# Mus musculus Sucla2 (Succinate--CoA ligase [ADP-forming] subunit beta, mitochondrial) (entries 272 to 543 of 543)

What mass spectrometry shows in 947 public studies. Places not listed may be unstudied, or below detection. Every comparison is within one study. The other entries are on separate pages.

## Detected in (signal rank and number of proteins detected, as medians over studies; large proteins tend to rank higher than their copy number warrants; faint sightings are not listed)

- colon (Mus musculus with Citrobacter rodentium) | rank 1100 of 4700 (1 study)
- pancreatic epithelial cells | rank 1200 of 5400 (1 study)
- osteoclasts | rank 930 of 3400 (1 study)
- pericytes | rank 1100 of 5000 (1 study)
- cancer-associated fibroblasts | rank 1200 of 5500 (1 study)
- 8-cell embryo | rank 720 of 1900 (4 studies, 630 to 890)
- 4-cell embryo | rank 680 of 1700 (4 studies, 570 to 880)
- alveolar macrophages | rank 1000 of 4000 (1 study)
- NIH-3T3 cells | rank 1200 of 4900 (7 studies, 940 to 1600)
- full-grown oocytes | rank 940 of 3200 (2 studies, 810 to 1100)
- bEnd.3 cells | rank 1200 of 5300 (2 studies, 760 to 1700)
- intestinal smooth muscle | rank 530 of 960 (1 study)
- ileum | rank 680 of 1600 (3 studies, 530 to 730)
- colon tuft cells | rank 490 of 830 (1 study)
- activated CD4+ T cells | rank 1200 of 4600 (2 studies, 970 to 1400)
- 1-cell embryo | rank 780 of 2000 (2 studies, 670 to 880)
- metaphase II oocytes | rank 710 of 1600 (1 study)
- forepaw | rank 1000 of 3500 (1 study)
- skin | rank 910 of 2600 (4 studies, 260 to 1200)
- LM3 cells | rank 1300 of 5800 (1 study)
- gastruloids | rank 1300 of 5000 (1 study)
- Paneth cells | rank 1200 of 4600 (1 study)
- bone marrow neutrophils | rank 1100 of 4000 (3 studies, 540 to 1600)
- liver endothelial cells | rank 1200 of 4100 (1 study)
- bone marrow-derived macrophages (Mus musculus with Mycobacterium avium) | rank 850 of 2100 (1 study)
- ileum (Mus musculus with Schistosoma mansoni) | rank 600 of 1100 (1 study)
- Paneth cells (Mus musculus with Salmonella enterica) | rank 1300 of 4600 (1 study)
- synovial fluid cells | rank 1000 of 3100 (1 study)
- CT26 cells | rank 860 of 2100 (1 study)
- CLU177 cells | rank 1200 of 4100 (1 study)
- activated T cells | rank 900 of 2300 (1 study)
- splenic CD4+ T cells | rank 790 of 1700 (1 study)
- 2-cell embryo | rank 840 of 1800 (2 studies, 680 to 1000)
- cornea | rank 660 of 1100 (1 study)
- colonic mucus | rank 770 of 1500 (1 study)
- TtT/GF cells | rank 880 of 2000 (1 study)
- pre-B cells | rank 1100 of 3000 (2 studies)
- Th2 cells | rank 1700 of 7200 (2 studies, 980 to 2400)
- oocytes and preimplantation embryos | rank 1000 of 2600 (1 study)
- oocytes | rank 910 of 2000 (8 studies, middle half 360 to 1100)
- liver-recruited macrophages | rank 1400 of 4600 (1 study)
- neocortex | rank 1500 of 5100 (1 study)
- RAW264.7 cells (Mus musculus with Streptococcus suis) | rank 1100 of 2800 (1 study)
- middle cerebral artery | rank 680 of 1100 (1 study)
- abscess interface (Mus musculus with Staphylococcus aureus) | rank 970 of 2200 (1 study)
- pancreatic cancer organoids | rank 1500 of 5100 (1 study)
- intestinal crypts | rank 1300 of 3800 (2 studies, 1100 to 1500)
- granulosa cells | rank 1200 of 3200 (1 study)
- nucleus pulposus | rank 1400 of 4300 (1 study)
- NCU10K cells | rank 1300 of 3600 (1 study)
- RIL-175 cells | rank 920 of 1900 (1 study)
- retinal progenitor cells | rank 1500 of 4700 (1 study)
- immortalized bone marrow-derived macrophages | rank 1400 of 4400 (5 studies, 890 to 3100)
- EpH4 cells | rank 920 of 1800 (1 study)
- muscle satellite cells | rank 1100 of 2700 (1 study)
- Hepa 1-6 cells | rank 1700 of 6100 (2 studies, 1400 to 2000)
- gonadal white adipose tissue | rank 730 of 1000 (1 study)
- rod photoreceptors | rank 740 of 1100 (1 study)
- AML12 cells | rank 1500 of 4100 (3 studies, 600 to 1500)
- CGR8 cells | rank 1900 of 6000 (1 study)
- mast cells | rank 2000 of 6600 (1 study)
- Pfa1 embryonic fibroblasts | rank 1100 of 1900 (1 study)
- monocytic MDSCs | rank 1100 of 1900 (1 study)
- small cell lung cancer cells | rank 1900 of 5700 (1 study)
- lung tumor-derived cells | rank 1100 of 1800 (1 study)
- cecal submucosal edema | rank 1200 of 2100 (1 study)
- reticulocytes | rank 1100 of 1900 (1 study)
- blood plasma | rank 1100 of 1900 (2 studies, 860 to 1400)
- kidney abscess (Mus musculus with Staphylococcus aureus) | rank 1200 of 2100 (1 study)
- cortical projection neurons | rank 1000 of 1400 (1 study)
- cardiac endothelial cells | rank 1200 of 2100 (1 study)
- tail tendon | rank 1300 of 2300 (1 study)
- renal proximal tubule cells | rank 1200 of 2000 (1 study)
- E0771 cells | rank 2100 of 6000 (1 study)
- dorsal root ganglion macrophages | rank 1200 of 1900 (1 study)
- mammary xenograft tumor (Homo sapiens with Mus musculus) | rank 2500 of 8100 (1 study)
- saliva | rank 1700 of 2700 (1 study)
- bone marrow inflammatory monocytes | rank 3300 of 6700 (1 study)
- fetal liver HSPCs | rank 2500 of 3800 (1 study)

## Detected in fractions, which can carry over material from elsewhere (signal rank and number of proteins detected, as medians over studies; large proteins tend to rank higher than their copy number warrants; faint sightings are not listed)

- heart left ventricle, soluble fraction | rank 13 of 3800 (1 study)
- heart, decellularized extracellular matrix | rank 25 of 2600 (1 study)
- brown adipose tissue, mitochondria | rank 20 of 1100 (7 studies, 13 to 40)
- gastrocnemius muscle, soluble fraction | rank 60 of 4300 (1 study)
- skeletal muscle, mitochondria | rank 26 of 680 (2 studies, 18 to 33)
- cerebral cortex, synaptoneurosomes | rank 80 of 5500 (2 studies, 58 to 100)
- striatum, synaptosomes | rank 72 of 4300 (2 studies, 53 to 90)
- cerebral cortex, synaptosomes | rank 89 of 4800 (3 studies, 33 to 200)
- brown adipocytes, mitochondria | rank 75 of 3200 (1 study)
- prefrontal cortex, synaptic membranes | rank 82 of 3100 (1 study)
- brain, mitochondria | rank 73 of 2400 (3 studies, 54 to 84)
- heart, mitochondria | rank 50 of 890 (15 studies, middle half 38 to 92)
- retina photoreceptor segments, photoreceptor segments | rank 99 of 3000 (1 study)
- striatum, synaptic mitochondria | rank 59 of 1000 (1 study)
- kidney tubular epithelial cells, mitochondria | rank 69 of 1400 (1 study)
- skeletal muscle, cytosol | rank 72 of 1500 (1 study)
- hippocampus, synaptic membranes | rank 100 of 2900 (1 study)
- hippocampus, P2 membrane fraction | rank 100 of 2900 (1 study)
- skeletal muscle, soluble fraction | rank 110 of 3100 (1 study)
- cerebral cortex, synaptic membranes | rank 67 of 1100 (1 study)
- brain, synaptosomes | rank 88 of 1800 (1 study)
- heart, membranes | rank 130 of 3800 (2 studies, 100 to 150)
- cerebellum, synaptic membranes | rank 120 of 3000 (1 study)
- kidney, mitochondria | rank 79 of 1100 (2 studies, 78 to 80)
- hippocampus, autophagic vesicles | rank 100 of 1800 (1 study)
- brain, synaptic vesicles | rank 140 of 3100 (1 study)
- hippocampus, synaptosomes | rank 150 of 3900 (6 studies, 95 to 240)
- synaptosomes | rank 120 of 2300 (2 studies, 110 to 140)
- primary hepatocytes, insoluble fraction | rank 130 of 2200 (1 study)
- liver, mitochondria | rank 130 of 1600 (9 studies, middle half 96 to 180)
- striatum, synaptic membranes | rank 170 of 2700 (2 studies, 110 to 230)
- striatum synaptosomes, synaptosomes | rank 170 of 2500 (1 study)
- striatum, crude synaptosomes | rank 96 of 830 (1 study)
- brain, synaptoneurosomes | rank 230 of 4300 (1 study)
- kidney, nuclear extract | rank 300 of 7200 (1 study)
- liver, cytoplasm | rank 290 of 6600 (1 study)
- retina, membranes | rank 180 of 2600 (2 studies, 160 to 210)
- brain, mitochondrial-derived vesicles | rank 65 of 330 (1 study)
- small intestinal epithelial cells, membranes | rank 290 of 6400 (1 study)
- spinal cord, insoluble fraction | rank 230 of 3800 (1 study)
- brain microvessels, microvascular fragments | rank 360 of 9100 (1 study)
- liver, nuclear extract | rank 310 of 6500 (1 study)
- bone marrow, membranes | rank 380 of 8500 (1 study)
- hippocampus, FACS-sorted mossy fiber synaptosomes | rank 210 of 2400 (1 study)
- mesothelial cells, membranes | rank 330 of 6000 (1 study)
- cerebral cortex, synaptic fraction | rank 180 of 1700 (1 study)
- hepatic stellate cells, membranes | rank 280 of 3900 (1 study)
- inferior colliculus, synaptosome-enriched P2 fraction | rank 310 of 4700 (1 study)
- liver, extracellular matrix | rank 240 of 2800 (1 study)
- brain, membranes | rank 280 of 3700 (4 studies, 190 to 380)
- kidney, extracted fraction | rank 230 of 2300 (1 study)
- triceps brachii muscle, myofibrillar fraction | rank 100 of 460 (1 study)
- skeletal muscle, myofibrillar fraction | rank 160 of 1100 (1 study)
- skeletal muscle, integral membranes | rank 170 of 1100 (1 study)
- primary myoblasts, cytoplasm | rank 340 of 3800 (1 study)
- embryonic fibroblasts, membranes | rank 350 of 3700 (1 study)
- brain and spinal cord, myelin | rank 390 of 4400 (1 study)
- heart, integral membranes | rank 200 of 1100 (1 study)
- forebrain, integral membranes | rank 270 of 1900 (1 study)
- hippocampus, plaque penumbra 2 | rank 130 of 440 (1 study)
- lung, nuclear extract | rank 540 of 7400 (1 study)
- retina outer nuclear layer, outer nuclear layer | rank 360 of 3200 (1 study)
- splenic dendritic cells, intracellular compartment | rank 240 of 1500 (1 study)
- skeletal muscle, insoluble fraction | rank 280 of 1800 (1 study)
- cortical neuron soma, soma | rank 520 of 5800 (1 study)
- brain, nucleus | rank 380 of 3100 (1 study)
- hippocampus, cytosol | rank 650 of 7800 (1 study)
- hippocampus, soluble fraction | rank 280 of 1500 (1 study)
- C2C12 cells, cytoplasm | rank 650 of 6900 (1 study)
- cerebellar neurons, axons | rank 260 of 1100 (1 study)
- liver, membranes | rank 480 of 3500 (1 study)
- GT1-7 cells, mitochondria | rank 480 of 3400 (1 study)
- brain, myelin | rank 270 of 1000 (1 study)
- intestinal organoids, mitochondria | rank 470 of 2700 (1 study)
- testis, 80S ribosomes | rank 340 of 1400 (1 study)
- induced regulatory T cells, cell surface | rank 440 of 2400 (1 study)
- lung, soluble fraction | rank 400 of 1900 (1 study)
- cerebral cortex, cytosol | rank 840 of 8200 (1 study)
- pancreas, soluble fraction | rank 590 of 4000 (1 study)
- brain, extracellular vesicles | rank 440 of 2100 (1 study)
- urinary bladder, integral membranes | rank 430 of 1800 (1 study)
- lung, insoluble fraction | rank 460 of 2000 (1 study)
- gonadal white adipocytes, culture medium | rank 930 of 6900 (1 study)
- liver, post-nuclear supernatant | rank 700 of 3800 (1 study)
- frontal cortex, synaptosomes | rank 620 of 3000 (1 study)
- stem cells, chromatin | rank 810 of 4300 (1 study)
- cortical neuron neurites, neurites | rank 920 of 4500 (1 study)
- embryonic stem cells, cytosol | rank 860 of 3300 (1 study)
- GT1-7 cells, light organelle pellet | rank 920 of 3500 (1 study)
- E0771 LM2 cells, plasma membrane | rank 990 of 3300 (1 study)
- lung, extracellular vesicles | rank 1100 of 3600 (1 study)
- small intestinal epithelial cells, cytosol | rank 1300 of 4900 (1 study)

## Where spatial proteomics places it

- mitochondrion | cortical neurons, primary neurons, liver, E14TG2a cells, RAW264.7 cells

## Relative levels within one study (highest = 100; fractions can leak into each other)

- brown adipose tissue mitochondria 100, heart mitochondria 77, kidney mitochondria 22, liver mitochondria 20
- blastocyst 100, morula 49, 1-cell embryo 44, 4-cell embryo 40, down to 8-cell embryo 35
- right ventricle 100, left ventricle 90, left atrium 45, right atrium 35
- heart 100, skeletal muscle 60, cerebellum 51, liver 51, down to spleen 34
- kidney 100, lung 11, spleen 4, thymus 3
- skeletal muscle 100, muscle-tendon junction 86, tendon 30
- heart 100, skeletal muscle 48, brain 34, kidney 30, down to spleen 5
- dorsal spinal cord 100, sciatic nerve 40, dorsal root ganglion 35, paw skin 15
- cone photoreceptors 100, retina 32, rod photoreceptors 25
- fractions of 4T1 cells: blebbisomes 100, motile vesicles 40, 2800 g pellet 24, large extracellular vesicles 13, down to small extracellular vesicles 1

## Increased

- blastocyst vs full-grown oocyte — blastocysts from C57BL/6J female x PWK/PhJ male mice, cultured in vitro from 8-cell embryos vs full-grown oocytes of C57BL/6J female mice — 2.4x (n=2)
- 4 weeks vs 1 week of age — brain of C57BL/6J mice — 3.3x (n=9)
- 12 weeks high-fat diet vs chow diet, in wild type — brown adipose tissue of mice — 1.7x (n=4)
- ZNG1 mutant vs wild type, both with Beng50 — cultured mouse cells with mutant ZNG1 vs cultured mouse cells with wild-type ZNG1 — 1.8x (n=4)
- CYLD-deficient vs wild-type, day 3 of reprogramming — mouse embryonic fibroblasts and early iPSC colonies during reprogramming with Yamanaka factors — 2.2x (n=3)
- CYLD-deficient vs wild-type, day 4 of reprogramming — mouse embryonic fibroblasts and early iPSC colonies during reprogramming with Yamanaka factors — 1.7x (n=3)
- 2i + LIF medium vs serum + LIF medium — 46C mouse embryonic stem cells — 1.5x (n=2)
- epiblast-like cells (48 h differentiation) vs naive embryonic stem cells, both wild type — epiblast-like cells differentiated for 48 h from mouse J1 embryonic stem cells vs naive mouse J1 embryonic stem cells cultured in 2i/LIF — 1.7x (n=3)
- differentiated enterocyte-like state (Wnt inhibition with IWP-2) vs crypt-like state (Wnt stimulation with CHIR99021) — mini-gut organoids grown from mouse Lgr5+ intestinal stem cells in Matrigel — 1.8x (n=3)
- differentiated (Wnt inhibition, IWP-2) vs crypt-like (Wnt stimulation, CHIR99021) — mini-gut organoids grown in Matrigel from mouse Lgr5+ intestinal stem cells — 1.8x (n=3)
- Foxn1 overexpression vs GFP control, both in hypoxia — cultured mouse keratinocytes co-cultured with dermal fibroblasts — 1.6x
- 4 weeks vs 1 week of age — kidney of C57BL/6J mice — 3.1x (n=10)
- AML1-ETO-driven vs MLL-AF9-driven leukemia — leukemia stem cell-enriched GFP+Kit+ bone marrow cells from mice transplanted with LSK cells transduced with an oncogene — 1.5x (n=4)
- 4 weeks vs 1 week of age — liver of C57BL/6J mice — 1.8x (n=10)
- overfeeding-induced obesity vs ad libitum obesity — conditioned medium from ex vivo cultured perigonadal adipose tissue of adult male C57BL/6J mice — 2.1x (n=5)
- 24 h 2D culture of primary hepatocytes vs whole liver — primary hepatocytes isolated from liver of adult male C57BL/6NTac mice and 2D-cultured vs liver of adult male C57BL/6NTac mice — 3.5x (n=8)
- Ube2h conditional knockout (Vav1-Cre) vs wild type — sorted blood reticulocytes of mice — 1.3x (n=3)
- cold (5 °C) vs thermoneutral (30 °C), 3 weeks — subcutaneous white adipose tissue of male C57BL/6J mice — 6.4x (n=5)
- 5% protein vs 20% protein diet, both high-carbohydrate, wild type — white adipose tissue of mice — 2.7x (n=4)

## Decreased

- Lactobacillus reuteri lysate vs untreated, day 8 of differentiation — 3T3-L1 adipocytes differentiated in culture — 1.9x (n=4)
- anti-CD40 + IL-4 (40 h) vs naive — B cells purified from lymph nodes of adult C57BL/6 mice — 1.8x (n=3)
- anti-IgM + anti-CD40 + IL-4 (40 h) vs naive — B cells purified from lymph nodes of adult C57BL/6 mice — 1.6x (n=3)
- anti-IgM + IL-4 (40 h) vs naive — B cells purified from lymph nodes of adult C57BL/6 mice — 1.8x (n=3)
- Compound 27 Elovl1 inhibitor (5 days) vs vehicle — cytoplasmic fraction of bone marrow cells from INR leukemic mice co-cultured with bone marrow endothelial cells — 1.6x (n=3)
- sorafenib vs DMSO — C2C12 mouse myotubes — 1.6x (n=3)
- CD3/CD28 stimulation for 48 h vs not stimulated, Foxk1 knockout — CD8+ T cells from wild-type mice — 2.1x (n=4)
- neonatal vs normal-hearing adult — cochleae of male BALB/c mice vs cochleae of adult male BALB/c mice — 2.2x (n=3)
- DSS colitis day 80 vs healthy — decellularized extracellular matrix of colon from mice — 1.7x (n=5)
- wild-type C. rodentium-attached cells (6 dpi) vs uninfected — EpCAM+ colonic epithelial cells sorted from distal colon of C57BL/6 mice — 1.9x (n=3)
- CRM12 C. rodentium-attached cells (6 dpi) vs uninfected — EpCAM+ colonic epithelial cells sorted from distal colon of C57BL/6 mice — 1.5x (n=3)
- Usp30 knockout vs wild type, IL-2 maintained — in vitro activated cytotoxic T lymphocytes from mouse, maintained in IL-2 — 3.7x (n=4)
- Usp30 knockout vs wild type, both restimulated with anti-CD3 for 4.5 h — in vitro activated cytotoxic T lymphocytes from mouse, maintained in IL-2 — 3.3x (n=4)
- Usp30 knockout vs wild type, both restimulated with anti-CD3 for 4.5 h plus cycloheximide — in vitro activated cytotoxic T lymphocytes from mouse, maintained in IL-2 — 3.7x (n=4)
- 2iL to serum/LIF for 7 days vs 2iL — mouse E14Tg2a embryonic stem cells — 1.6x (n=3)
- 4 weeks high-fat diet then 4 weeks chow vs 8 weeks regular chow — epididymal visceral white adipose tissue of mice — 3.7x (n=5)
- heterozygous Chchd10 mutant knock-in vs wild type — heart tissue of mice — 1.9x (n=4)
- AAV wild-type Rbm20 vs PBS, in wild-type mice — hearts of mice — 1.7x (n=4)
- Rbm20 P635L knock-in vs wild type — NP-40 soluble fraction of left ventricles of 14-17 week old mice — 1.5x (n=6)
- Rbm20 R636Q knock-in vs wild type — NP-40 soluble fraction of left ventricles of 14-17 week old mice — 1.5x (n=6)
- Pam3CSK4 (100 ng/mL, 6 h) vs untreated — immortalized bone-marrow-derived macrophages from mice — 1.7x (n=3)
- Pam3CSK4 priming then transfected Kdo2-lipid A vs untreated — immortalized bone-marrow-derived macrophages from mice — 1.9x (n=3)
- Pam3CSK4 priming then transfected lipid IVa vs untreated — immortalized bone-marrow-derived macrophages from mice — 2.6x (n=3)
- wild-type Citrobacter rodentium infection vs uninfected — intestinal epithelial cells isolated from the colon of mice — 1.4x (n=2)
- unilateral ureteral obstruction vs sham operation — kidney of adult mice — 4.3x (n=5)
- Apc/Smad4 intestinal cancer cachexia vs wild-type littermates, males — liver of C57BL/6N-background mice — 1.3x (n=2)
- SEKI melanoma xenograft cachexia vs tumour-free controls, females — liver of BALB/c nude mice — 1.5x (n=2)
- SEKI melanoma xenograft cachexia vs tumour-free controls, males — liver of BALB/c nude mice — 1.3x (n=2)
- CCl4 vs olive oil control — liver of male C57BL/6 mice — 1.4x (n=3)
- hepatocyte Tsc1 knockout with RagA GTP vs wild type — livers of adult female mice after 24 h fasting — 1.5x (n=4)
- hepatocyte-specific Atg7 knockout vs control — cytoplasmic fraction of livers from 3-month-old C57BL/6 mice — 1.5x
- valinomycin vs vehicle — mouse NIH-3T3 fibroblasts — 3.1x (n=3)
- postnatal day 5 vs day 2 — oocytes isolated from mouse ovaries — 1.7x (n=6)
- Pkp2 conditional knockout vs control — right ventricle of mice — 1.6x (n=5)
- homozygous R349P desmin knock-in vs wild type, type I fibers — laser-microdissected type I fibers of soleus and tibialis anterior muscle from mice — quantified only in WT type I (n=3)
- Tmem232 knockout vs wild type — sperm from the cauda epididymis of 8-week-old male mice — 2x (n=3)
- smooth muscle-specific LRP1 knockout vs wild type — superior mesenteric artery of 14-week-old mice — 2.1x (n=4)
- human aromatase overexpression (AROM+) vs wild type — testis of 11-month-old male mice — 1.6x (n=3)
- Mov10l1 conditional knockout vs littermate control — testes of adult mice — 1.5x (n=5)

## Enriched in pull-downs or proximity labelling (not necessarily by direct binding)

- Twinkle-APEX2 vs empty vector — APEX2 proximity-labelling streptavidin pull-downs from mouse C2C12 myoblasts — 2.5x (n=3)
- Twinkle-K320E-APEX2 vs empty vector — APEX2 proximity-labelling streptavidin pull-downs from mouse C2C12 myoblasts — 3.3x (n=3)
- ATG7(2) pull-down vs empty vector pull-down — anti-FLAG pull-downs from Atg7 knockout mouse embryonic fibroblasts — 7x (n=3)
- photocatalyst CAT-S labeling vs no-catalyst control — streptavidin pull-downs of mitochondrial proximity-labeled proteins from dissociated kidney cells of healthy C57BL/6 mice — 2.9x (n=3)
- SSBP1 antibody vs PABPC1 antibody — antibody-guided proximity-labeling pull-downs from mouse RAW264.7 macrophage cells — 3.2x (n=3)
- TurboID-TTP pull-down vs TurboID alone, both after epoxomicin for 4 h — streptavidin pull-downs of biotinylated proteins from mouse RAW264.7 macrophage cells expressing TurboID — 2.1x (n=3)

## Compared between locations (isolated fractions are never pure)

- MoVes vs small EVs — extracellular vesicles from mouse 4T1 breast cancer cells — 55x higher (n=3)
- MoVes vs large EVs — extracellular vesicles from mouse 4T1 breast cancer cells — 2.7x higher (n=3)
- isolated brain endothelial cells vs full brain tissue — Mus musculus — 2.2x lower (n=4)
- GFP-positive interneurons vs GFP-negative cells, both sham — Mus musculus — 1.9x lower (n=6)
- dorsal spinal cord vs dorsal root ganglia — Mus musculus — 2.9x higher (n=6)
- heart vs skeletal muscle — Mus musculus — 1.6x higher (n=4)
- abscess vs cortex, 4 days post infection — Mus musculus — 5.1x lower (n=3)
- left atrium vs left ventricle — heart tissue of mice — 2x lower (n=3)
- liver vs heart — Mus musculus mitochondria — 3.7x lower (n=5)
- lobule layer 8 vs lobule layer 1 — hepatocytes sorted by CD73 and E-cadherin from mouse liver — 1.6x higher (n=5)
- pericentric heterochromatin vs whole nuclei, liver — Mus musculus liver — quantified only in liver nuclei (n=3)
- lung vs kidney — Mus musculus — 10x lower (n=3)
- lung vs liver, ZT7 — Mus musculus nuclear extract — 1.5x lower (n=3)
- lung vs liver, ZT10 — Mus musculus nuclear extract — 3.7x lower (n=3)
- mesangial cells vs endothelial cells — Mus musculus — 1.6x higher (n=5)
- nucleus vs whole cell input — mouse neural stem cells — 1.9x lower (n=4)
- sorted mast cells vs total peritoneal exudate cells — Mus musculus — 1.7x lower (n=6)
- outer nuclear layer vs photoreceptor segments, in control mice — Mus musculus — 4.7x lower (n=6)
- right atrium vs right ventricle — heart tissue of mice — 2.9x lower (n=3)
- epithelial cell-enriched fraction vs whole jejunum tissue — Mus musculus — 1.8x higher (n=9)
- TIS vs parental cell lysate — Mus musculus T-cell blasts — 17x lower (n=3)
- TIS vs parental cell lysate — Mus musculus T-cell blasts — 5.2x lower (n=3)
- exosomes vs parental cell lysate — Mus musculus T-cell blasts — 5x lower (n=3)
- tendon vs central muscle — soleus muscle of mice, dissected into parts — 3.3x lower (n=4)
- tendon vs muscle-tendon junction — soleus muscle of mice, dissected into parts — 3x lower (n=4)

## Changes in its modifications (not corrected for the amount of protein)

- S279 phosphorylation (Q9Z2I9): long-acting glucagon analogue vs vehicle, chow diet — liver of mice — 1.6x higher (n=4)